## RING-type domain-containing protein (RNF170) in Cavia porcellus

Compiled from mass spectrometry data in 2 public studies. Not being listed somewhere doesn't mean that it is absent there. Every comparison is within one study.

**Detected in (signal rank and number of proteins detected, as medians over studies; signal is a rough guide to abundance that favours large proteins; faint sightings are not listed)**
retina: no. 4100 of 6600 (1 study)
choroid: no. 4500 of 6700 (1 study)

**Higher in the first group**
left ventricle free wall of guinea pig hearts; aortic constriction plus isoproterenol heart failure vs sham control: 1.4-fold (n=4)